# IK Protein Red, Homo sapiens (entries 1 to 273 of 820)

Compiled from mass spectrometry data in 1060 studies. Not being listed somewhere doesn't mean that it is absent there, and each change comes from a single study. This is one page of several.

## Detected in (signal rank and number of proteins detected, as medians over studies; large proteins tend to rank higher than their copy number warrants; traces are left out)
  OCI-Ly1 cells  rank 340 of 7900 (1 study)
  embryoid bodies  rank 370 of 7200 (1 study)
  RC-K8 cells  rank 440 of 7800 (1 study)
  osteosarcoma cells  rank 460 of 7100 (1 study)
  NALM-6 cells  rank 550 of 8100 (1 study)
  HLE-B3 cells  rank 480 of 4600 (1 study)
  giant cell tumor of bone cells  rank 620 of 7000 (1 study)
  KM12L4a cells  rank 590 of 5600 (1 study)
  iPSC-derived neural cells  rank 740 of 8300 (1 study)
  JJN-3 cells  rank 760 of 8400 (1 study)
  NCI-H1568 cells  rank 700 of 7200 (1 study)
  RD cells (Homo sapiens with Enterovirus A71)  rank 420 of 2600 (1 study)
  mesangial cells  rank 720 of 6800 (1 study)
  SNU-C5 cells (Homo sapiens with Escherichia coli)  rank 830 of 9100 (1 study)
  VL-17A cells  rank 690 of 6100 (1 study)
  telencephalic organoids  rank 680 of 5900 (1 study)
  low-grade serous ovarian cancer cells  rank 520 of 3400 (1 study)
  SNU-C5 cells  rank 810 of 8000 (1 study)
  ovarian clear cell carcinoma cells  rank 730 of 6100 (1 study)
  fibroblasts (Homo sapiens with Human betaherpesvirus 5)  rank 780 of 6900 (1 study)
  iPSC-derived neuronal cells  rank 830 of 7600 (1 study)
  A549 cells (Homo sapiens with Simian adenovirus Y25 with Severe acute respiratory syndrome coronavirus 2)  rank 770 of 6400 (1 study)
  neurons  rank 740 of 5800 (1 study)
  MEL202 R625G-DEG cells  rank 880 of 7900 (1 study)
  bone marrow mesenchymal stem cells  rank 730 of 5500 (2 studies, 530 to 930)
  double-positive cells  rank 760 of 5800 (1 study)
  1BR3-hTERT cells  rank 900 of 7400 (1 study)
  BeWo b30 cells  rank 670 of 4000 (1 study)
  naive pluripotent stem cells  rank 700 of 4300 (1 study)
  pericytes (Homo sapiens with Severe acute respiratory syndrome coronavirus 2)  rank 860 of 6500 (1 study)
  KM12 cells  rank 800 of 5500 (2 studies, 670 to 920)
  N/TERT-1 keratinocytes  rank 890 of 6900 (1 study)
  KBM-7 cells  rank 940 of 7500 (1 study)
  NCI-H929 cells  rank 1000 of 8500 (1 study)
  DKFZ-BT40 cells  rank 830 of 5600 (1 study)
  neural progenitor cells  rank 920 of 6500 (4 studies, 680 to 1300)
  T-ALL cells  rank 790 of 4800 (2 studies, 740 to 830)
  Flp-In T-REx 293 cells  rank 1000 of 8300 (1 study)
  MOLT-4 cells  rank 860 of 5600 (2 studies, 570 to 1200)
  U1 cells (Homo sapiens with Human immunodeficiency virus 1)  rank 940 of 6400 (1 study)
  pericytes (Homo sapiens with Human immunodeficiency virus 1 with Severe acute respiratory syndrome coronavirus 2)  rank 940 of 6500 (1 study)
  293T cells (Homo sapiens with Severe acute respiratory syndrome coronavirus 2)  rank 1000 of 7600 (1 study)
  OKF6/TERT1 cells  rank 760 of 4100 (1 study)
  MD55A3 cells  rank 1000 of 7700 (1 study)
  medulloblastoma tumor  rank 1100 of 8300 (1 study)
  BT-20 cells  rank 1100 of 8100 (1 study)
  KYSE-270 cells  rank 1100 of 8300 (1 study)
  Huh7 cells (Homo sapiens with MERS coronavirus)  rank 1000 of 6900 (1 study)
  SF188 cells  rank 660 of 2800 (1 study)
  Ewing sarcoma xenograft tumors (Homo sapiens with Mus musculus)  rank 940 of 5600 (1 study)
  proximal tubular epithelial cells  rank 1000 of 6400 (1 study)
  fibroblasts (Homo sapiens with Murine respirovirus)  rank 1100 of 7300 (1 study)
  TIG-3 cells  rank 1000 of 6700 (1 study)
  ventricular zone  rank 660 of 2600 (1 study)
  VCaP cells  rank 1000 of 6300 (2 studies, 920 to 1100)
  skin tumor  rank 1100 of 6500 (1 study)
  CD34+ hematopoietic stem/progenitor cells  rank 1100 of 7000 (1 study)
  hESC-derived organoids  rank 1100 of 7200 (1 study)
  1321N1 cells  rank 1400 of 11000 (1 study)
  Huh7 cells (Homo sapiens with SARS coronavirus)  rank 1100 of 6500 (1 study)
  stem cell-derived islets  rank 930 of 4700 (1 study)
  C-28/I2 cells  rank 840 of 3800 (1 study)
  cancer cell lines  rank 1100 of 6900 (2 studies, 1100 to 1200)
  RPMI-8226 cells  rank 950 of 4900 (3 studies, 880 to 2000)
  prostate cancer cells  rank 1200 of 7100 (3 studies, 35 to 1300)
  acute myeloid leukemia cells  rank 920 of 4300 (1 study)
  CHME3 cells  rank 860 of 3800 (1 study)
  iPSC-derived cardioids  rank 950 of 4600 (1 study)
  trophectoderm-like cells  rank 1300 of 8600 (1 study)
  DKFZ-BT66 cells  rank 1100 of 5700 (1 study)
  KCNR cells  rank 1300 of 8700 (1 study)
  HL-60 cells  rank 1100 of 5700 (3 studies, 600 to 1900)
  MAST109 cells  rank 1300 of 8700 (1 study)
  cultured breast cell line  rank 1200 of 6900 (1 study)
  alveoli  rank 540 of 1400 (1 study)
  peripheral blood leukemia cells  rank 1100 of 5600 (3 studies, 380 to 1300)
  A549-ACE2 cells  rank 1100 of 5700 (3 studies, 730 to 2300)
  Mast97 cells  rank 1400 of 8700 (1 study)
  Flp-In 293 cells  rank 1300 of 7700 (1 study)
  H441 cells  rank 1300 of 7600 (3 studies, 970 to 1800)
  cortical plate  rank 750 of 2600 (1 study)
  foreskin fibroblasts  rank 1300 of 7200 (1 study)
  LNCaP AI cells  rank 1200 of 6700 (1 study)
  pancreatic cancer cells  rank 1200 of 6300 (3 studies, 840 to 3000)
  stem cell-derived cerebral organoids  rank 1100 of 5600 (1 study)
  HFFF-TERT fibroblasts (Homo sapiens with human cytomegalovirus)  rank 1100 of 5800 (1 study)
  A549-ACE2 cells (Homo sapiens with Severe acute respiratory syndrome coronavirus 2)  rank 1100 of 5700 (3 studies, 1100 to 2500)
  HAP1 cells  rank 1300 of 7000 (12 studies, middle half 870 to 1600)
  mammary xenograft tumor (Homo sapiens with Mus musculus)  rank 1400 of 8100 (1 study)
  HMy2.C1R cells  rank 1300 of 7700 (1 study)
  T-REx-293 cells  rank 1300 of 7100 (2 studies, 1200 to 1400)
  dermal microvascular endothelial cells  rank 1300 of 6700 (2 studies, 1000 to 1500)
  peripheral blood AML blasts  rank 1100 of 5500 (1 study)
  medulloblastoma  rank 1400 of 7700 (2 studies, 1100 to 1600)
  Jurkat cells  rank 1200 of 5900 (18 studies, middle half 1200 to 1500)
  EBC-1 cells  rank 1100 of 5000 (2 studies, 690 to 1500)
  embryonic stem cells  rank 1300 of 7100 (6 studies, 660 to 2500)
  HFFF2 cells (Homo sapiens with Human betaherpesvirus 5)  rank 1300 of 6800 (1 study)
  Calu-3 cells (Homo sapiens with Severe acute respiratory syndrome coronavirus 2)  rank 1400 of 7400 (3 studies, 810 to 2400)
  B cells  rank 1100 of 4900 (2 studies, 520 to 1700)
  OV231 cells  rank 1300 of 7200 (1 study)
  CD4+ T cells  rank 1100 of 5200 (4 studies, 550 to 1400)
  GP2d cells  rank 1300 of 6200 (1 study)
  tumor  rank 1300 of 6200 (1 study)
  DAOY cells  rank 1200 of 5900 (2 studies, 1000 to 1400)
  A549 cells (Homo sapiens with Human adenovirus C serotype 5)  rank 1200 of 5600 (1 study)
  NT2 cells  rank 1300 of 6100 (2 studies, 980 to 1500)
  BE(2)-C cells  rank 1400 of 7400 (1 study)
  RD cells  rank 1400 of 7700 (2 studies, 1100 to 1700)
  diffuse intrinsic pontine glioma cells  rank 830 of 2600 (1 study)
  PEO1 cells  rank 1300 of 6300 (1 study)
  UM-UC-3 cells  rank 1100 of 4100 (2 studies, 510 to 1600)
  HEL cells  rank 1200 of 5500 (1 study)
  HFFF-TERT fibroblasts (Homo sapiens with Human betaherpesvirus 5)  rank 1400 of 7000 (2 studies, 1000 to 1700)
  293T cells  rank 1200 of 5400 (2 studies, 990 to 1400)
  Hs 578T cells  rank 1200 of 5600 (2 studies, 1100 to 1400)
  osteoblasts  rank 1400 of 7100 (1 study)
  PLB-985 cells  rank 1300 of 5900 (1 study)
  MDA-MB-231-LM2 cells  rank 1300 of 5600 (1 study)
  cervical squamous cell carcinoma cells  rank 1300 of 6300 (1 study)
  HEK293T cells  rank 1200 of 5500 (42 studies, middle half 890 to 1500)
  Merkel cell carcinoma xenograft tumor (Homo sapiens with Mus musculus)  rank 1700 of 11000 (1 study)
  HEK293T cells (Homo sapiens with Human immunodeficiency virus 2)  rank 500 of 890 (1 study)
  K029A cells  rank 1400 of 6600 (1 study)
  A549-hACE2 cells  rank 1400 of 6700 (1 study)
  pericytes  rank 1400 of 6500 (1 study)
  valve interstitial cells  rank 1500 of 7600 (1 study)
  SK-N-BE(2) cells  rank 1400 of 6600 (2 studies, 1100 to 1600)
  HaCaT cells (Homo sapiens with Human alphaherpesvirus 1)  rank 1300 of 5800 (1 study)
  BT-549 cells  rank 1300 of 5900 (4 studies, 660 to 1800)
  astrocytes (Homo sapiens with Human immunodeficiency virus 1 with Severe acute respiratory syndrome coronavirus 2)  rank 1300 of 5600 (1 study)
  CD4+CCR6+ T cells  rank 1200 of 5000 (1 study)
  SH-SY5Y cells  rank 1500 of 7300 (14 studies, middle half 1100 to 1800)
  Expi293F cells  rank 1000 of 3400 (1 study)
  AC16 cells (Homo sapiens with Severe acute respiratory syndrome coronavirus 2)  rank 1100 of 4400 (1 study)
  lymphoma cell lines  rank 1600 of 9100 (1 study)
  OCI-AML2 cells  rank 1300 of 5200 (2 studies, 1000 to 1500)
  A549-hACE2 cells (Homo sapiens with Severe acute respiratory syndrome coronavirus 2)  rank 1400 of 6700 (1 study)
  Caco-2 cells (Homo sapiens with Severe acute respiratory syndrome coronavirus 2)  rank 1200 of 5100 (4 studies, 1000 to 1700)
  KM12SM cells  rank 1400 of 6700 (1 study)
  SU.86.86 cells  rank 1500 of 7900 (1 study)
  HEK293 cells  rank 1300 of 5900 (48 studies, middle half 960 to 1600)
  LS180 cells  rank 1800 of 11000 (1 study)
  colon organoids  rank 1500 of 7500 (1 study)
  induced pluripotent stem cells  rank 1500 of 7300 (18 studies, middle half 1100 to 1800)
  U-87 MG cells  rank 1500 of 7400 (3 studies, 1500 to 2100)
  breast  rank 1400 of 5900 (1 study)
  Hep3B2.1-7 cells  rank 1400 of 6600 (1 study)
  OVCAR-3 cells  rank 1700 of 8700 (2 studies, 1600 to 1700)
  BEAS-2B cells  rank 1300 of 5100 (2 studies, 1200 to 1400)
  HCT-15 cells  rank 1400 of 5900 (2 studies, 1300 to 1500)
  HT-29 cells  rank 1500 of 7100 (6 studies, 540 to 2000)
  1411H cells  rank 820 of 2100 (1 study)
  mesenchymal stem cells  rank 1500 of 6900 (2 studies, 1400 to 1600)
  astrocytes (Homo sapiens with Severe acute respiratory syndrome coronavirus 2)  rank 1300 of 5600 (1 study)
  SW480 cells  rank 1500 of 6700 (8 studies, middle half 1300 to 1700)
  H1299 cells  rank 1500 of 7300 (3 studies, 1400 to 3900)
  SNU-423 cells  rank 1500 of 6600 (1 study)
  AMO-1 cells  rank 1100 of 3900 (2 studies, 690 to 1600)
  Ishikawa cells  rank 1300 of 5400 (2 studies, 970 to 1700)
  synovial membrane  rank 1500 of 7000 (1 study)
  HPB-ALL cells  rank 1000 of 3200 (1 study)
  bladder cancer cell lines  rank 1300 of 4900 (1 study)
  gastric cancer cell lines  rank 1600 of 7500 (1 study)
  U937 cells  rank 1300 of 5400 (6 studies, 730 to 2200)
  luminal progenitor cells  rank 1400 of 5800 (1 study)
  NB1 cells  rank 1700 of 8300 (2 studies, 1600 to 1700)
  SCC13 cells  rank 1200 of 4400 (1 study)
  KM12C cells  rank 1500 of 6800 (1 study)
  Panc-1 cells  rank 1400 of 5900 (7 studies, 1200 to 2200)
  GSC456 glioblastoma stem cells  rank 1600 of 7000 (1 study)
  HCT116 cells  rank 1400 of 5400 (32 studies, middle half 1100 to 1500)
  EOL-1 cells  rank 1400 of 5900 (1 study)
  SUP-T1 cells  rank 1000 of 3100 (1 study)
  LP-1 cells  rank 1700 of 8100 (1 study)
  NB4 cells  rank 1300 of 4900 (2 studies, 1300 to 1400)
  RH36 cells  rank 1200 of 4300 (1 study)
  pancreatic neuroendocrine neoplasm  rank 1600 of 7000 (1 study)
  Calu-3 cells  rank 1600 of 7400 (2 studies, 960 to 2300)
  neural stem cell spheroids  rank 980 of 2600 (1 study)
  HT-1080 cells  rank 1300 of 5000 (5 studies, 1100 to 2200)
  BLM cells  rank 1700 of 7700 (1 study)
  HSC-6 cells  rank 1100 of 3200 (1 study)
  TEX cells  rank 1600 of 6800 (1 study)
  MCF7 and T47D cells  rank 1600 of 7400 (1 study)
  COR-L24 cells  rank 1800 of 8500 (1 study)
  RS4;11 cells  rank 1500 of 5800 (1 study)
  AML blasts  rank 1400 of 5000 (1 study)
  OVCAR-8 cells  rank 1500 of 6300 (2 studies, 940 to 2100)
  fibroblasts  rank 1600 of 6800 (5 studies, 1100 to 3100)
  MIA PaCa-2 cells  rank 1400 of 5600 (10 studies, middle half 1200 to 1700)
  HEK293T cells (Homo sapiens with Human immunodeficiency virus 1)  rank 580 of 890 (1 study)
  OMM2.3 cells  rank 1100 of 3300 (1 study)
  K562 cells  rank 1500 of 6100 (21 studies, middle half 1200 to 1900)
  HFFF2 cells  rank 1600 of 6700 (1 study)
  SUM159PT cells  rank 1500 of 5600 (5 studies, 1100 to 2500)
  A375 cells  rank 1500 of 5900 (12 studies, middle half 900 to 1700)
  Mono-Mac-6 cells  rank 1500 of 6000 (1 study)
  SK-N-BE(2) cells (Homo sapiens with Human alphaherpesvirus 3)  rank 1500 of 5600 (1 study)
  SEM cells  rank 1800 of 8100 (1 study)
  SK-BR-3 cells  rank 1500 of 5700 (2 studies, 1400 to 1600)
  T47D cells  rank 1500 of 5600 (5 studies, 1300 to 2000)
  U2OS cells  rank 1500 of 5400 (17 studies, middle half 1100 to 2200)
  LUHMES cells  rank 1400 of 4700 (2 studies, 1100 to 1600)
  NBL-S cells  rank 1200 of 3900 (1 study)
  KARPAS-45 cells  rank 1100 of 3400 (1 study)
  LN-18 cells  rank 940 of 2300 (1 study)
  kidney tubular epithelial cells  rank 1900 of 9200 (1 study)
  Huh7 cells (Homo sapiens with Severe acute respiratory syndrome coronavirus 2)  rank 1500 of 5900 (2 studies, 1200 to 1900)
  aortic smooth muscle cells  rank 1500 of 5300 (1 study)
  SIG-M5 cells  rank 1500 of 5800 (1 study)
  HEK293 Flp-In cells  rank 1800 of 8400 (1 study)
  HepG2 cells  rank 1600 of 6400 (18 studies, middle half 1500 to 2000)
  intermediate monocytes  rank 1300 of 4100 (1 study)
  cultured cancer cells  rank 1800 of 8300 (1 study)
  EA.hy926 cells  rank 1800 of 7900 (2 studies, 1100 to 2500)
  MOLM-13 cells  rank 1500 of 5800 (3 studies, 1100 to 1700)
  TT cells  rank 1800 of 8100 (1 study)
  Huh7 cells  rank 1700 of 7200 (11 studies, middle half 1500 to 1900)
  mobilized peripheral blood CD34+ cells  rank 1800 of 8300 (1 study)
  iPSC-derived cortical neurons  rank 1500 of 5500 (2 studies, 1400 to 1600)
  THP-1 macrophages (Homo sapiens with Vaccinia virus)  rank 1700 of 7200 (1 study)
  UT-7 cells  rank 1600 of 5900 (1 study)
  pluripotent stem cells  rank 1500 of 5600 (1 study)
  QBI-293 cells  rank 1700 of 7000 (1 study)
  MM6 cells  rank 1600 of 5900 (1 study)
  ML-2 cells  rank 1600 of 5800 (1 study)
  MelJuSo cells  rank 1400 of 5000 (2 studies)
  HEL92.1.7 cells  rank 1600 of 5800 (1 study)
  SD-1 cells  rank 1500 of 5700 (1 study)
  conventional CD4+ T cells  rank 1100 of 3000 (1 study)
  metastatic pancreatic ductal adenocarcinoma tumor  rank 1700 of 7000 (1 study)
  RKO cells  rank 1500 of 5200 (9 studies, middle half 1100 to 1600)
  regulatory T cells  rank 1100 of 3100 (1 study)
  MV4-11 cells  rank 1600 of 6300 (6 studies, 1300 to 1800)
  SW620 cells  rank 1700 of 6700 (4 studies, 1500 to 1800)
  WPMY-1 cells  rank 1100 of 3100 (1 study)
  CCRF-CEM cells  rank 1300 of 3600 (1 study)
  iPSC-derived astrocytes (Homo sapiens with JC polyomavirus)  rank 1800 of 7600 (1 study)
  A549 cells  rank 1700 of 6300 (26 studies, middle half 1300 to 1900)
  PEER cells  rank 1200 of 3400 (1 study)
  pluripotent stem cell-derived neurons  rank 1300 of 4100 (1 study)
  PL-21 cells  rank 1600 of 5700 (1 study)
  iPSC-derived midbrain progenitor cells  rank 1700 of 6700 (1 study)
  OPM-2 cells  rank 1900 of 8100 (1 study)
  SW1463 cells  rank 2000 of 8600 (1 study)
  SK-MEL-28 cells  rank 1800 of 7000 (2 studies, 1700 to 1800)
  MRC-5 cells (Homo sapiens with Simian adenovirus Y25 with Severe acute respiratory syndrome coronavirus 2)  rank 1600 of 5900 (1 study)
  induced neurons  rank 1700 of 6700 (4 studies, 1600 to 1800)
  LNCaP-abl cells  rank 920 of 1900 (1 study)
  A2780 cells  rank 1700 of 6100 (4 studies, 1000 to 2300)
  fibroblasts (Homo sapiens with human cytomegalovirus)  rank 1700 of 6600 (1 study)
  peripheral blood mononuclear cells  rank 1700 of 6100 (4 studies, 1400 to 2300)
  NCI-H23 cells  rank 1600 of 5400 (2 studies, 1200 to 1900)
  22Rv1 cells  rank 1500 of 5100 (9 studies, middle half 880 to 1600)
  JeKo-1 cells  rank 1600 of 5500 (1 study)
  BT-474 cells  rank 1600 of 5800 (4 studies, 1500 to 2600)
  iPSC-derived dopaminergic neurons  rank 2000 of 8800 (1 study)
  ME-1 cells  rank 1600 of 5800 (1 study)
  HD-MB03 cells  rank 1400 of 4300 (2 studies, 1300 to 1500)
  MOLT-16 cells  rank 1200 of 3400 (1 study)
  hematopoietic stem cells  rank 1300 of 3500 (1 study)
  Ewing sarcoma cells  rank 1800 of 7300 (1 study)
  H9 embryonic stem cells  rank 1400 of 4600 (1 study)
  OCI-AML5 cells  rank 1600 of 5900 (1 study)
  MCF-7 cells  rank 1600 of 5200 (26 studies, middle half 1200 to 1700)
  SET-2 cells  rank 1700 of 5900 (1 study)
  CD8+ CAR-T cells  rank 1700 of 6400 (1 study)
  SW480 and SW620 cells  rank 1300 of 3700 (1 study)
  LS1034 cells  rank 1900 of 7900 (1 study)
  PNT1A cells  rank 1600 of 5300 (1 study)
  P12-ICHIKAWA cells  rank 1200 of 3300 (1 study)
  HaCaT cells  rank 1600 of 5800 (5 studies, 1100 to 1900)